HSPA12B – Heat shock 70 kDa protein 12B in Homo sapiens [Q96MM6]

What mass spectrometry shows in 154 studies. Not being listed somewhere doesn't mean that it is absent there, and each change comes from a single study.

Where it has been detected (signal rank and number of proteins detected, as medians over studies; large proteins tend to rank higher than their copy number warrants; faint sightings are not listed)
lung microvascular endothelial cells: no. 460 of 4600 (1 study)
amygdala: no. 320 of 1700 (1 study)
temporal lobe: no. 530 of 3800 (1 study)
alveoli: no. 360 of 1400 (1 study)
peripheral nerve: no. 210 of 450 (1 study)
parietal cortex: no. 630 of 3700 (1 study)
medulla oblongata: no. 580 of 2900 (1 study)
glomeruli: no. 680 of 3800 (2 studies, 590 to 770)
brain capillary: no. 230 of 390 (1 study)
interventricular septum: no. 890 of 5400 (1 study)
subcutaneous adipose tissue: no. 770 of 3900 (3 studies, 760 to 1500)
dermis: no. 610 of 2500 (2 studies, 250 to 970)
visceral adipose tissue: no. 670 of 2400 (2 studies, 640 to 700)
pancreatic stroma: no. 1100 of 5300 (1 study)
thoracic aorta: no. 1300 of 6800 (1 study)
kidney endothelial cells: no. 1500 of 8500 (1 study)
lung alveoli: no. 680 of 1700 (1 study)
synovial membrane: no. 1400 of 7000 (1 study)
kidney tubules: no. 1200 of 5000 (1 study)
heart left ventricle: no. 1200 of 4300 (4 studies, 500 to 2000)
lung: no. 1000 of 3400 (7 studies, 250 to 5900)
trigeminal ganglion: no. 860 of 2300 (1 study)
exocrine pancreas parenchyma: no. 1400 of 5900 (1 study)
glomerulus: no. 800 of 1800 (4 studies, 390 to 1500)
lung endothelial cells: no. 1700 of 8500 (1 study)
occipital cortex: no. 1200 of 3800 (1 study)
cardiac endothelial cells: no. 1900 of 8400 (1 study)
breast: no. 1400 of 4200 (4 studies, 590 to 2100)
temporal artery: no. 1400 of 4200 (1 study)
kidney tubulointerstitium: no. 1800 of 6800 (1 study)
melanoma: no. 1800 of 6100 (2 studies, 670 to 2900)
left atrium: no. 1700 of 5300 (1 study)
dentate gyrus: no. 1600 of 4900 (1 study)
left ventricle: no. 1700 of 5000 (5 studies, 1400 to 2800)
brain: no. 1700 of 5100 (3 studies, 750 to 2600)
high-grade glioma: no. 1700 of 4600 (1 study)
skeletal muscle fibers: no. 1300 of 2700 (2 studies)
nasal mucosa: no. 1600 of 4000 (1 study)
midbrain organoids: no. 2100 of 6300 (1 study)
placental villi: no. 1500 of 3200 (1 study)
right atrium: no. 1900 of 5200 (2 studies, 1900 to 2000)
ovary: no. 1300 of 2300 (1 study)
placental villi (Homo sapiens with Zika virus): no. 1500 of 3200 (1 study)
skin: no. 2000 of 5200 (3 studies, 1200 to 3600)
adrenal gland: no. 2200 of 6300 (3 studies, 2100 to 3500)
olfactory mucosa: no. 1600 of 3300 (1 study)
meninges: no. 1600 of 3100 (1 study)
myocardium: no. 1500 of 2800 (1 study)
adrenal medulla: no. 1400 of 2400 (1 study)
white matter: no. 2100 of 5200 (2 studies, 1200 to 3100)
heart: no. 2000 of 4300 (2 studies, 1500 to 2400)
liver sinusoidal endothelial cells: no. 2500 of 6800 (1 study)
kidney cortex: no. 2400 of 6200 (1 study)
neural progenitor cells: no. 1400 of 2200 (1 study)
skeletal muscle: no. 2000 of 4400 (4 studies, 1400 to 2900)
soleus muscle: no. 1800 of 3600 (1 study)
umbilical vein endothelial cells: no. 2300 of 5900 (3 studies, 2000 to 2600)
placenta: no. 1600 of 2500 (1 study)
anus: no. 1600 of 2600 (1 study)
endothelial cells: no. 2100 of 4300 (1 study)
prefrontal cortex: no. 3000 of 8500 (1 study)
cerebellum: no. 2100 of 3800 (2 studies, 1600 to 2600)
occipital artery: no. 2200 of 4200 (1 study)
breast tumor: no. 2300 of 4900 (3 studies, 1900 to 2900)
coronary artery endothelial cells: no. 1900 of 3100 (1 study)
cerebral cortex: no. 2600 of 5500 (4 studies, 1100 to 4400)
stem cell-derived cardiomyocyte aggregates: no. 2200 of 4000 (1 study)
EA.hy926 cells: no. 3100 of 7900 (2 studies, 3000 to 3200)
kidney: no. 2200 of 3900 (5 studies, 1000 to 2800)
fibroblastic foci: no. 1800 of 2700 (1 study)
colon submucosa/wall: no. 2000 of 3000 (1 study)
internal thoracic artery endothelial cells: no. 2000 of 3000 (1 study)
HUVEC: no. 3200 of 7500 (4 studies, 2300 to 6500)
exocrine pancreas: no. 3000 of 6700 (1 study)
brain endothelial cells: no. 3400 of 8500 (1 study)
femoral artery: no. 2300 of 3600 (1 study)
substantia nigra: no. 2700 of 5000 (2 studies, 2300 to 3000)
tumor: no. 3000 of 6200 (1 study)
teratoma: no. 2300 of 3400 (1 study)
endothelial colony forming cells: no. 3500 of 8300 (1 study)
testis: no. 2900 of 5700 (1 study)
pheochromocytoma cells: no. 2400 of 3600 (1 study)
pancreatic tumor: no. 3700 of 8200 (2 studies, 3200 to 4200)
iPSC-derived cardioids: no. 2700 of 4600 (1 study)
aortic endothelial cells: no. 3800 of 8600 (1 study)
pancreatic islets: no. 3500 of 6900 (1 study)
urinary bladder: no. 2800 of 4600 (1 study)
placenta barrier model: no. 3600 of 7000 (1 study)
lentoid bodies: no. 4100 of 8700 (1 study)
brain microvascular endothelial cells: no. 3600 of 6500 (2 studies, 2800 to 4400)
dermal microvascular endothelial cells: no. 3600 of 6500 (1 study)
medulloblastoma: no. 4000 of 7700 (2 studies, 3800 to 4100)
craniopharyngioma: no. 3300 of 5300 (1 study)
medulloblastoma tumor: no. 4200 of 8300 (1 study)
mammary xenograft tumor (Homo sapiens with Mus musculus): no. 4200 of 8100 (1 study)
liver: no. 3500 of 5800 (4 studies, 3300 to 4200)
blood outgrowth endothelial cells: no. 4400 of 8300 (1 study)
liver endothelial cells: no. 4500 of 8400 (1 study)
2-cell embryo: no. 4000 of 6100 (1 study)
head and neck squamous cell carcinoma tumor: no. 4900 of 9200 (1 study)
colorectal tumor: no. 5300 of 10000 (1 study)
A549 cells: no. 4900 of 8400 (2 studies, 4400 to 5400)
ovarian tumor: no. 5100 of 8900 (1 study)
LNCaP cells: no. 5200 of 8800 (1 study)
jejunal mucosa: no. 4500 of 6400 (1 study)
Merkel cell carcinoma xenograft tumor (Homo sapiens with Mus musculus): no. 7000 of 11000 (1 study)

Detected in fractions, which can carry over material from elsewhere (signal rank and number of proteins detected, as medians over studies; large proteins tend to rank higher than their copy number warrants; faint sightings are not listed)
cerebral cortex, microvessels: no. 95 of 6100 (1 study)
brain microvessels, microvessels: no. 97 of 1600 (1 study)
placenta, extracellular matrix: no. 240 of 1100 (1 study)
cerebral cortex, sarkosyl-insoluble fraction: no. 530 of 1800 (1 study)

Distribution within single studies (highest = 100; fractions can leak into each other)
lung alveoli 100, mature scar 21, fibroblastic foci 17
HUVEC 100, induced pluripotent stem cells 10, iPSC-derived endothelial cells 4
stromal vascular fraction 100, white adipose tissue 58, adipocytes 9

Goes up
doxycycline-induced EWSR1-FLI1 knockdown vs untreated [human CHLA-10 Ewing sarcoma cells with doxycycline-inducible EWSR1-FLI1 shRNA]: 1.9-fold (n=3)
day 1 vs day 0 of neuronal differentiation [H9 human embryonic stem cells differentiating into induced neurons by NGN2 induction]: 1.4-fold (n=2)
day 2 vs day 0 of neuronal differentiation [H9 human embryonic stem cells differentiating into induced neurons by NGN2 induction]: 2.5-fold (n=2)
day 4 vs day 0 of neuronal differentiation [H9 human embryonic stem cells differentiating into induced neurons by NGN2 induction]: 2.8-fold (n=2)
day 6 vs day 0 of neuronal differentiation [H9 human embryonic stem cells differentiating into induced neurons by NGN2 induction]: 2.5-fold (n=2); this study has 3 more such comparisons
day 4 of differentiation vs day 0 iPSCs [human Ff-I01 iPSCs differentiated into hepatocyte-like cells in 2D culture]: 2.1-fold (n=2)
day 7 of differentiation vs day 0 iPSCs [human Ff-I01 iPSCs differentiated into hepatocyte-like cells in 2D culture]: 2.4-fold (n=3)
day 9 of differentiation vs day 0 iPSCs [human Ff-I01 iPSCs differentiated into hepatocyte-like cells in 2D culture]: 3.3-fold (n=3)
day 11 of differentiation vs day 0 iPSCs [human Ff-I01 iPSCs differentiated into hepatocyte-like cells in 2D culture]: 6.5-fold (n=3); this study has 3 more such comparisons
day 34 vs day 22 of differentiation [kidney organoids differentiated from human induced pluripotent stem cells]: 3.5-fold (n=3)
3D culture vs 2D culture [human SK-HEP-1 hepatocellular carcinoma cells]: 1.7-fold (n=4)
laminar shear stress vs static [human umbilical vein endothelial cells (HUVEC) cultured under flow or static conditions]: 2.1-fold (n=4)
laminar vs oscillatory shear stress [human umbilical vein endothelial cells (HUVEC) cultured under flow or static conditions]: 3.1-fold (n=4)

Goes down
adrenocortical tumour vs normal adrenal tissue [adrenal gland tissue from children]: 2.6-fold (n=32)
triple-negative breast tumor vs matched adjacent non-tumor tissue [surgically resected breast tissue from patients with triple-negative breast cancer]: 4.1-fold (n=9)
rosiglitazone vs solvent control [adipocytes differentiated in culture from stromal vascular fraction cells of human subcutaneous adipose tissue]: 2.1-fold (n=7)
day 17 of differentiation vs day 0 [human induced pluripotent stem cells differentiated into keratinocytes in culture]: quantified only in Day 0 (n=5)
aortic valve stenosis vs mitral valve regurgitation [left ventricular myocardial tissue of human adults]: 1.7-fold (n=17)
idiopathic pulmonary fibrosis vs control [lung tissue biopsies from adult patients]: 1.8-fold (n=11)
lung tumor vs normal tumor-adjacent tissue [lung tissue of non-small cell lung cancer patients]: 5.5-fold (n=25)
DNMT3L knockout vs wild type [chromatin-enriched fraction of human H9 naive pluripotent stem cells]: 2.2-fold (n=3)
10 µM TBBPA vs DMSO (8 days) [in vitro differentiated human SGBS adipocytes]: 2.4-fold (n=4)
10 µM TCBPS vs DMSO (8 days) [in vitro differentiated human SGBS adipocytes]: 2.3-fold (n=4)
MS chronic inactive lesion vs MS periplaque white matter [laser-microdissected formalin-fixed post-mortem human brain tissue]: 4.2-fold (n=3)

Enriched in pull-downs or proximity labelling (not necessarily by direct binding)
3D spheres enriched for cancer stem cells vs adherent 2D culture [primary high-grade serous ovarian cancer cells derived from patient ascites and cultured ex vivo]: 1.9-fold (n=10)

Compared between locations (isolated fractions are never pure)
primary adipocytes vs stromal vascular fraction [Homo sapiens]: 11-fold lower (n=7)
blood outgrowth endothelial cells vs umbilical vein endothelial cells, both untreated [Homo sapiens]: 2-fold lower (n=3)
isolated cerebral vessels vs bulk cortical tissue [cortical brain tissue of healthy adult humans]: 46-fold higher (n=4)
epithelium overlying fibroblastic foci vs IPF alveoli [laser-capture microdissected formalin-fixed lung tissue from humans]: 24-fold lower (n=11)
fibroblastic focus vs adjacent alveoli [Homo sapiens]: 5.7-fold lower (n=6)
fibroblastic foci vs IPF alveoli [laser-capture microdissected formalin-fixed lung tissue from humans]: 15-fold lower (n=12)
HUVECs vs iPSCs [Homo sapiens]: 7.5-fold higher (n=3)
whole adipose tissue vs stromal vascular fraction [Homo sapiens]: 1.7-fold lower (n=7)
white matter vs cortex in control brain [laser-microdissected formalin-fixed post-mortem human brain tissue]: 2.3-fold lower (n=3)